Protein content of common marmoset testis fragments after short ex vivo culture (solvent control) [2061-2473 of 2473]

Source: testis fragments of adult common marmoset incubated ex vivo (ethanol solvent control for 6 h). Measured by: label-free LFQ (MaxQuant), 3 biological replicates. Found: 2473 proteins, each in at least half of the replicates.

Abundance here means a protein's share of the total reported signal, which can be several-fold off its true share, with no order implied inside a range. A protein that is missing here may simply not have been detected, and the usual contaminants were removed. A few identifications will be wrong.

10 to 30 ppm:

| gene name | protein name |
| --- | --- |
| A0A2R8MRE5 | Glutamine amidotransferase-like class 1 domain-containing protein 1 |
| A0A5F4W9D6 | Sphingomyelin phosphodiesterase 4 |
| A0A5F4WBR8 | Membrane insertase YidC/Oxa/ALB C-terminal domain-containing protein |
| A0A8I3WCI3 | Growth hormone-inducible transmembrane protein |
| A0A8I3WJL4 | Inter-alpha-trypsin inhibitor heavy chain 5 |
| A0A8I3X291 | Zinc finger Ran-binding domain-containing protein 2 |
| A0A8I3X6E2 | Histone H2A/H2B/H3 domain-containing protein |
| A0A8I3ZZM3 | Transcription factor BTF3 |
| A0A8I4A2K0 | histone deacetylase |
| A6MKD5 | Thimet oligopeptidase |
| ABCB6 | ATP-binding cassette sub-family B member 6 |
| ABCB8 | Mitochondrial potassium channel ATP-binding subunit |
| ACOT13 | Acyl-CoA thioesterase 13 |
| ACOX1 | Acyl-coenzyme A oxidase |
| ACTR1B | Actin related protein 1B |
| ACTR3B | Actin related protein 3B |
| ADA | Adenosine deaminase |
| ADSS | Adenylosuccinate synthetase isozyme 2 |
| AGT | Angiotensinogen |
| AHCYL1 | Adenosylhomocysteinase |
| AHNAK | PDZ domain-containing protein |
| AHSG | Alpha-2-HS-glycoprotein |
| AIDA | Axin interactor, dorsalization associated |
| ALDH16A1 | Aldehyde dehydrogenase family 16 member A1 |
| ALG1 | Chitobiosyldiphosphodolichol beta-mannosyltransferase |
| ANKRD13A | Ankyrin repeat domain 13A |
| AOC3 | Amine oxidase |
| AOX1 | aldehyde oxidase |
| AP3M1 | AP-3 complex subunit mu-1 |
| APIP | Methylthioribulose-1-phosphate dehydratase |
| APOBEC3G | DNA dC->dU-editing enzyme APOBEC-3G |
| APOC1 | Apolipoprotein C-I |
| APOO | MICOS complex subunit |
| AQR | RNA helicase aquarius |
| ARFGEF2 | Brefeldin A-inhibited guanine nucleotide-exchange protein 2 |
| ARHGDIB | Rho GDP-dissociation inhibitor 2 |
| ARL8B | ADP-ribosylation factor-like protein 8B |
| ARMC8 | Armadillo repeat-containing protein 8 |
| ASL | Argininosuccinate lyase |
| ATG4B | Cysteine protease |
| ATL2 | Atlastin GTPase 2 |
| ATP1A2 | Sodium/potassium-transporting ATPase subunit alpha |
| ATP2B1 | Calcium-transporting ATPase |
| ATP5SL | ATP synthase subunit s-like protein isoform 5 |
| ATP6V0C | V-type proton ATPase proteolipid subunit |
| ATP6V1C1 | V-type proton ATPase subunit C |
| BABAM1 | BRISC and BRCA1 A complex member 1 |
| BAG2 | BAG family molecular chaperone regulator 2 |
| BAK1 | Bcl-2 homologous antagonist/killer |
| BCAM | Basal cell adhesion molecule isoform 2 |
| BCL2L13 | BCL2 like 13 |
| boule | BOULE protein |
| BRD8 | Bromodomain containing 8 |
| BROX | BRO1 domain-containing protein BROX |
| BSCL2 | Seipin |
| BTD | Biotinidase |
| C11H11orf58 | Small acidic protein |
| C12orf23 | Transmembrane protein 263 |
| C16orf91 | Chromosome 16 open reading frame 91 |
| C20orf27 | Adipose-secreted signaling protein |
| C4orf27 | UPF0609 protein C4orf27 |
| C4orf52 | Uncharacterized protein C4orf52 |
| C9orf9 | Uncharacterized protein C9orf9 |
| caja-DRB | MHC class II antigen |
| CAMK2D | Calcium/calmodulin-dependent protein kinase type II subunit delta |
| CAPN1 | Calpain-1 catalytic subunit |
| CAPN6 | Calpain-6 |
| CC2D2B | Ectonucleoside triphosphate diphosphohydrolase 1 |
| CCBL2 | Kynurenine--oxoglutarate transaminase 3 |
| CCDC51 | Coiled-coil domain-containing protein 51 isoform 1 |
| CCN5 | Cellular communication network factor 5 |
| CD2AP | CD2 associated protein |
| CD40 | Tumor necrosis factor receptor superfamily member 5 |
| CD55 | Sushi domain-containing protein |
| CDK5RAP3 | CDK5 regulatory subunit-associated protein 3 |
| CDKN2A | Uncharacterized protein |
| CDKN2AIP | CDKN2A-interacting protein |
| CHKB | ethanolamine kinase |
| CHMP5 | Charged multivesicular body protein 5 |
| CISD2 | CDGSH iron-sulfur domain-containing protein 2 |
| CLNS1A | Methylosome subunit pICln |
| CMC1 | COX assembly mitochondrial protein |
| CNN1 | Calponin |
| COL15A1 | Collagen type XV alpha 1 chain |
| COPS7A | COP9 signalosome complex subunit 7a |
| CORO1C | Coronin |
| CORO2A | Coronin |
| CORO7 | Coronin |
| CPSF1 | Cleavage and polyadenylation specific factor 1 |
| CSTF3 | Cleavage stimulation factor subunit 3 |
| CTAGE5 | Cutaneous T-cell lymphoma-associated antigen 5 isoform 3 |
| CTSL1 | Procathepsin L |
| CUL1 | Cullin 1 |
| CYB5R2 | NADH-cytochrome b5 reductase |
| DCTN5 | Dynactin subunit 5 |
| DDX25 | RNA helicase |
| DENR | Density-regulated protein |
| DES | Desmin |
| DGAT1 | O-acyltransferase |
| DHRS7B | Dehydrogenase/reductase SDR family member 7B |
| DNAJA3 | DnaJ heat shock protein family (Hsp40) member A3 |
| DNAJC19 | Mitochondrial import inner membrane translocase subunit TIM14 |
| DNAJC25 | DnaJ homolog subfamily C member 25 |
| DNAL1 | Dynein axonemal light chain 1 |
| DRAP1 | Dr1-associated corepressor |
| DTX3L | E3 ubiquitin-protein ligase |
| DTYMK | dTMP kinase |
| DUSP3 | Dual specificity protein phosphatase |
| EDC3 | Enhancer of mRNA-decapping protein 3 |
| EDF1 | Endothelial differentiation related factor 1 |
| EEA1 | Early endosome antigen 1 |
| EIF2B2 | Translation initiation factor eIF-2B subunit beta |
| EML2 | EMAP like 2 |
| ERLEC1 | Endoplasmic reticulum lectin |
| ETHE1 | Protein ETHE1, mitochondrial |
| EXOC4 | Exocyst complex component Sec8 |
| EXOC7 | Exocyst complex component 7 |
| F6WEV6 | HMG box domain-containing protein |
| FAHD1 | Acylpyruvase FAHD1, mitochondrial |
| FAM120A | Family with sequence similarity 120A |
| FARP1 | FERM, ARH/RhoGEF and pleckstrin domain protein 1 |
| FKBP15 | peptidylprolyl isomerase |
| FNTA | Protein farnesyltransferase/geranylgeranyltransferase type-1 subunit alpha |
| FPGS | Folylpolyglutamate synthase |
| FUNDC2 | FUN14 domain-containing protein 2 |
| FYTTD1 | UAP56-interacting factor |
| GALK2 | Galactokinase 2 |
| GALNS | N-acetylgalactosamine-6-sulfatase |
| GATAD2A | GATA zinc finger domain containing 2A |
| GDPD1 | Glycerophosphodiester phosphodiesterase domain-containing protein 1 isoform 1 |
| GFER | Sulfhydryl oxidase |
| GGA1 | ADP-ribosylation factor-binding protein GGA1 isoform 4 |
| GGACT | Gamma-glutamylaminecyclotransferase |
| GKAP1 | G kinase anchoring protein 1 |
| GNPDA2 | Glucosamine-6-phosphate isomerase |
| GOLGA2 | Golgin A2 |
| GOLPH3 | Golgi phosphoprotein 3 |
| GOSR1 | Golgi SNAP receptor complex member 1 |
| GRHPR | Glyoxylate reductase/hydroxypyruvate reductase |
| GRIPAP1 | GRIP1 associated protein 1 |
| GRSF1 | G-rich RNA sequence binding factor 1 |
| GSK3B | Glycogen synthase kinase-3 beta |
| GSTM4 | glutathione transferase |
| HARS2 | histidine--tRNA ligase |
| HERC4 | HECT and RLD domain containing E3 ubiquitin protein ligase 4 |
| HIKESHI | Protein Hikeshi |
| HLA-DRA | HLA class II histocompatibility antigen, DR alpha chain |
| HM13 | Minor histocompatibility antigen H13 isoform 1 |
| HMGN4 | High mobility group nucleosomal binding domain 4 |
| HNRNPH2 | Heterogeneous nuclear ribonucleoprotein H2 |
| HNRPLL | Heterogeneous nuclear ribonucleoprotein L like |
| HOOK1 | Hook microtubule tethering protein 1 |
| HPX | Hemopexin |
| HRSP12 | 2-iminobutanoate/2-iminopropanoate deaminase |
| HSD17B14 | Hydroxysteroid 17-beta dehydrogenase 14 |
| HSD17B3 | 17beta-estradiol 17-dehydrogenase |
| HSD17B7 | 3beta-hydroxysteroid 3-dehydrogenase |
| HSPBP1 | Hsp70-binding protein 1 |
| IBA57 | Putative transferase CAF17, mitochondrial |
| IGF1R | Tyrosine-protein kinase receptor |
| IGFBP2 | Insulin-like growth factor-binding protein 2 |
| INPP1 | Inositol polyphosphate 1-phosphatase |
| JAM3 | Junctional adhesion molecule 3 |
| KHK | Ketohexokinase |
| KLC4 | Kinesin light chain |
| LAMP2 | Lysosomal associated membrane protein 2 |
| LAMTOR2 | Late endosomal/lysosomal adaptor, MAPK and MTOR activator 2 |
| LAMTOR3 | Ragulator complex protein LAMTOR3 |
| LARP1 | La ribonucleoprotein 1, translational regulator |
| LARP7 | La-related protein 7 |
| LBR | Delta(14)-sterol reductase LBR |
| LGMN | Legumain |
| LIMS1 | LIM and senescent cell antigen-like-containing domain protein |
| LIN7C | Protein lin-7 homolog |
| LMOD1 | Leiomodin-1 |
| LOC100391596 | Septin-4 |
| LOC100399524 | Glucosylceramidase |
| LOC103790736 | Uncharacterized protein |
| LOC118155259 | Heat shock 70 kDa protein 14 |
| LRRC40 | Leucine-rich repeat-containing protein 40 |
| MAOA | Amine oxidase |
| MAP7D2 | MAP7 domain containing 2 |
| MAPRE3 | Microtubule-associated protein RP/EB family member 3 |
| MARCKS | Myristoylated alanine-rich C-kinase substrate |
| MAVS | Mitochondrial antiviral signaling protein |
| MCM3 | DNA replication licensing factor MCM3 |
| MCTS1 | Malignant T-cell-amplified sequence |
| MCU | Calcium uniporter protein |
| MDN1 | Midasin |
| MEST | Mesoderm specific transcript |
| MFGE8 | Milk fat globule EGF and factor V/VIII domain containing |
| MFN2 | Mitofusin 2 |
| MGEA5 | Bifunctional protein NCOAT isoform a |
| MOB1B | MOB kinase activator 1B |
| MOB4 | MOB-like protein phocein |
| MRGBP | MRG domain binding protein |
| MRPS22 | Mitochondrial ribosomal protein S22 |
| MRPS28 | 28S ribosomal protein S28, mitochondrial |
| MTFR1L | Mitochondrial fission regulator |
| MTMR6 | phosphatidylinositol-3-phosphatase |
| MTMR9 | Myotubularin-related protein 9 |
| MTOR | Serine/threonine-protein kinase mTOR |
| MTREX | Mtr4 exosome RNA helicase |
| MYADM | Myeloid-associated differentiation marker |
| MYG1 | MYG1 exonuclease |
| MYL4 | Myosin light chain 4 |
| NAA50 | N-alpha-acetyltransferase 50 |
| NCAPH | Condensin complex subunit 2 |
| NCKAP1 | Nck-associated protein 1 |
| NCLN | Nicalin |
| NDUFA12 | NADH dehydrogenase [ubiquinone] 1 alpha subcomplex subunit 12 |
| NDUFAF2 | NADH:ubiquinone oxidoreductase complex assembly factor 2 |
| NDUFAF4 | NADH dehydrogenase [ubiquinone] 1 alpha subcomplex assembly factor 4 |
| NDUFB3 | NADH dehydrogenase [ubiquinone] 1 beta subcomplex subunit 3 |
| NFKB1 | Nuclear factor NF-kappa-B p105 subunit |
| NISCH | Nischarin |
| NMRAL1 | NmrA-like family domain-containing protein 1 |
| NOP10 | Nucleolar protein 10 |
| NPEPL1 | Putative aminopeptidase NPEPL1 isoform 1 |
| NSDHL | NAD(P) dependent steroid dehydrogenase-like |
| NT5C | 5(3)-deoxyribonucleotidase, cytosolic type isoform 1 |
| NT5DC1 | 5-nucleotidase domain containing 1 |
| NUDCD2 | NudC domain-containing protein 2 |
| NUDT15 | Nudix hydrolase 15 |
| NUDT3 | diphosphoinositol-polyphosphate diphosphatase |
| NUP43 | Nucleoporin 43 |
| NXF3 | Nuclear RNA export factor 3 |
| NXN | Nucleoredoxin |
| OGDHL | oxoglutarate dehydrogenase (succinyl-transferring) |
| OSBPL8 | Oxysterol-binding protein |
| PAAF1 | Proteasomal ATPase associated factor 1 |
| PAF1 | RNA polymerase II-associated factor 1 homolog |
| PANK4 | 4-phosphopantetheine phosphatase |
| PARVA | Alpha-parvin |
| PBLD | Phenazine biosynthesis like protein domain containing |
| PCBD2 | 4a-hydroxytetrahydrobiopterin dehydratase |
| PDCD10 | Programmed cell death 10 |
| PDLIM3 | PDZ and LIM domain protein 3 |
| PDLIM7 | PDZ and LIM domain protein 7 |
| PDS5B | PDS5 cohesin associated factor B |
| PFDN6 | Prefoldin subunit 6 |
| PFKP | ATP-dependent 6-phosphofructokinase |
| PICALM | Phosphatidylinositol-binding clathrin assembly protein isoform 2 |
| PIGT | Phosphatidylinositol glycan anchor biosynthesis class T |
| PIH1D1 | PIH1 domain-containing protein 1 |
| PITPNB | Phosphatidylinositol transfer protein beta isoform |
| PLBD2 | Phospholipase B-like |
| PLD3 | 5-3 exonuclease PLD3 |
| PLP2 | Proteolipid protein 2 |
| PLRG1 | Pleiotropic regulator 1 isoform 1 |
| PLXNB2 | Plexin-B2 |
| PMVK | Phosphomevalonate kinase |
| POLDIP2 | Polymerase delta-interacting protein 2 |
| POLR2C | RNA polymerase II subunit C |
| POLR2J | DNA-directed RNA polymerase II subunit RPB11-a |
| PPIH | Peptidyl-prolyl cis-trans isomerase |
| PPP1R1B | Protein phosphatase 1 regulatory subunit 1B |
| PPP3CA | Serine/threonine-protein phosphatase |
| PPP4C | Serine/threonine-protein phosphatase |
| PPP4R1 | Protein phosphatase 4 regulatory subunit 1 |
| PPP6R1 | Protein phosphatase 6 regulatory subunit 1 |
| PPP6R2 | Serine/threonine-protein phosphatase 6 regulatory subunit 2 isoform 3 |
| PREP | Prolyl endopeptidase |
| PRKCD | Protein kinase C delta type |
| PRPF4 | Pre-mRNA processing factor 4 |
| PSMG1 | Proteasome assembly chaperone 1 |
| PUDP | Pseudouridine 5-phosphatase |
| PYGL | Alpha-1,4 glucan phosphorylase |
| PYM1 | PYM homolog 1, exon junction complex associated factor |
| RAB23 | RAB23, member RAS oncogene family |
| RAB3A | Ras-related protein Rab-3 |
| RAB4A | Ras-related protein Rab-4 |
| RABGEF1 | RAB guanine nucleotide exchange factor 1 |
| RACGAP1 | Rac GTPase-activating protein 1 |
| RANBP9 | Ran-binding protein 9 |
| RBM17 | Splicing factor 45 |
| RBM26 | RNA-binding protein 26 |
| RBP4 | Retinol-binding protein |
| RCOR1 | REST corepressor 1 |
| REEP5 | Receptor expression-enhancing protein |
| RETREG2 | Reticulophagy regulator family member 2 |
| RMDN3 | Regulator of microtubule dynamics protein 3 |
| RNF7 | RING-box protein 2 isoform 1 |
| ROPN1B | Ropporin-1B |
| RPE | ribulose-phosphate 3-epimerase |
| RPIA | ribose-5-phosphate isomerase |
| RPL26 | Large ribosomal subunit protein uL24 |
| RPL38 | Large ribosomal subunit protein eL38 |
| RRAGA | Ras-related GTP-binding protein |
| RRAS | RAS related |
| RRAS2 | Ras-related protein R-Ras2 isoform a |
| RUFY3 | Protein RUFY3 isoform 2 |
| S100A13 | S100 calcium binding protein A13 |
| SAMM50 | Sorting and assembly machinery component 50 homolog |
| SAP18 | Histone deacetylase complex subunit SAP18 |
| SART1 | U4/U6.U5 tri-snRNP-associated protein 1 |
| SDCBP | Syntenin-1 isoform 1 |
| SEC11A | Signal peptidase complex catalytic subunit SEC11 |
| SEC16A | Protein transport protein sec16 |
| SEC23B | Protein transport protein SEC23 |
| SEC61B | Protein transport protein Sec61 subunit beta |
| SELENOS | Selenoprotein S |
| SELENOT | Selenoprotein T |
| SENP8 | SUMO peptidase family member, NEDD8 specific |
| SEPSECS | O-phosphoseryl-tRNA(Sec) selenium transferase |
| SEPTIN10 | Septin |
| SEPTIN8 | Septin-8 |
| SH3BGRL | SH3 domain-binding glutamic acid-rich-like protein |
| SH3GL1 | Endophilin-A2 |
| SIRT2 | NAD-dependent protein deacetylase |
| SLC12A7 | Solute carrier family 12 member 7 |
| SLC25A1 | Citrate transport protein |
| SLC25A4 | ADP/ATP translocase |
| SLC7A5 | Large neutral amino acids transporter small subunit 1 |
| SMARCB1 | SWI/SNF-related matrix-associated actin-dependent regulator of chromatin subfamily B member 1 |
| SMARCC2 | SWI/SNF complex subunit SMARCC2 isoform b |
| SMNDC1 | Survival of motor neuron-related-splicing factor 30 |
| SNAP29 | Synaptosomal-associated protein 29 |
| SNTB2 | Syntrophin beta 2 |
| SNX12 | Sorting nexin 12 |
| SNX18 | Sorting nexin |
| SNX30 | Sorting nexin-30 |
| SPACA3 | Sperm acrosome membrane-associated protein 3 |
| SPACA7 | Sperm acrosome associated 7 |
| SPCS3 | Signal peptidase complex subunit 3 |
| SPR | Sepiapterin reductase |
| SPRYD7 | SPRY domain-containing protein 7 |
| SRM | Spermidine synthase |
| SRP68 | Signal recognition particle subunit SRP68 |
| SRSF11 | Serine and arginine rich splicing factor 11 |
| SSNA1 | SS nuclear autoantigen 1 |
| SSR4 | Translocon-associated protein subunit delta |
| SSSCA1 | Sjoegren syndrome/scleroderma autoantigen 1 |
| SSX4B | KRAB-related domain-containing protein |
| STAM2 | Signal transducing adapter molecule 2 |
| STK11IP | Serine/threonine-protein kinase 11-interacting protein |
| STK3 | Serine/threonine-protein kinase 3 |
| STK39 | non-specific serine/threonine protein kinase |
| STRN3 | Striatin 3 |
| STUB1 | E3 ubiquitin-protein ligase CHIP |
| STX7 | Syntaxin-7 |
| SUPV3L1 | ATP-dependent RNA helicase SUPV3L1, mitochondrial |
| SURF1 | SURF1-like protein |
| SYCP2 | Synaptonemal complex protein 2 |
| SYMPK | Symplekin |
| TAF7L | TATA-box binding protein associated factor 7 like |
| TAOK3 | Serine/threonine-protein kinase TAO3 |
| TARS1 | threonine--tRNA ligase |
| TAX1BP3 | Tax1-binding protein 3 |
| TBC1D23 | TBC1 domain family member 23 |
| TBCD | Tubulin-specific chaperone D |
| TBCEL | Tubulin folding cofactor E like |
| TBL1XR1 | F-box-like/WD repeat-containing protein TBL1XR1 |
| TCIRG1 | V-type proton ATPase subunit a |
| TEX14 | Testis expressed 14, intercellular bridge forming factor |
| TGFB1I1 | Transforming growth factor beta-1-induced transcript 1 protein isoform 1 |
| THBS1 | Thrombospondin 1 |
| THOC2 | THO complex subunit 2 |
| THOC7 | THO complex subunit 7 homolog |
| THY1 | Thy-1 membrane glycoprotein |
| TIAL1 | Nucleolysin TIAR isoform 1 |
| TIGAR | Fructose-2,6-bisphosphatase TIGAR |
| TMEM165 | GDT1 family protein |
| TMEM209 | Transmembrane protein 209 |
| TMEM33 | Transmembrane protein 33 |
| TMF1 | TATA element modulatory factor |
| TNKS1BP1 | 182 kDa tankyrase-1-binding protein |
| TNXB | Tenascin XB |
| TPK1 | Thiamine pyrophosphokinase |
| TPMT | Thiopurine S-methyltransferase |
| TRIP12 | E3 ubiquitin-protein ligase |
| TTC19 | Tetratricopeptide repeat domain 19 |
| TUBB2B | Tubulin beta chain |
| TUBGCP2 | Gamma-tubulin complex component |
| U3DWA5 | ADP-ribosylation factor GTPase-activating protein 2 |
| UAP1 | UDP-N-acetylglucosamine pyrophosphorylase 1 |
| UBAC2 | Ubiquitin-associated domain-containing protein 2 isoform 1 |
| UBE2G2 | E2 ubiquitin-conjugating enzyme |
| UBR7 | Putative E3 ubiquitin-protein ligase UBR7 |
| UMPS | Uridine 5-monophosphate synthase |
| UQCRQ | Cytochrome b-c1 complex subunit 8 |
| USP8 | Ubiquitin specific peptidase 8 |
| VASP | Vasodilator-stimulated phosphoprotein |
| VPS11 | Vacuolar protein sorting-associated protein 11 homolog |
| VPS16 | Vacuolar protein sorting-associated protein 16 homolog |
| VRK1 | non-specific serine/threonine protein kinase |
| WASL | Neural Wiskott-Aldrich syndrome protein |
| WBP11 | WW domain-binding protein 11 |
| WBP2 | GRAM domain-containing protein |
| WDR26 | WD repeat-containing protein 26 |
| WDR35 | WD repeat-containing protein 35 |
| YAP1 | Yorkie homolog isoform 2 |
| YKT6 | YKT6 v-SNARE homolog |
| YTHDC1 | YTH domain-containing family protein |
| ZFPL1 | Zinc finger protein-like 1 |
| ZNF259 | ZPR1 zinc finger |
| ZNF326 | DBIRD complex subunit ZNF326 |
| ZPBP | Zona pellucida binding protein |

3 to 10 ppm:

| gene | protein |
| --- | --- |
| APOOL | MICOS complex subunit |
| ARF6 | ADP-ribosylation factor 6 |
| C9orf64 | Queuosine 5-phosphate N-glycosylase/hydrolase |
| CFAP20 | Cilia- and flagella-associated protein 20 |
| GTF2I | General transcription factor II-I isoform 4 |
| ILKAP | protein-serine/threonine phosphatase |
| IPO9 | Importin-9 |
| LNPK | Endoplasmic reticulum junction formation protein lunapark |
| LOC100405623 | Cytochrome c oxidase assembly factor 7 |
| MRE11A | Double-strand break repair protein |
| NME4 | Nucleoside diphosphate kinase |
| PSPH | Phosphoserine phosphatase |
| RFC4 | Replication factor C subunit 4 |
| SDR39U1 | Epimerase family protein SDR39U1 |
| SNAPIN | SNARE-associated protein Snapin |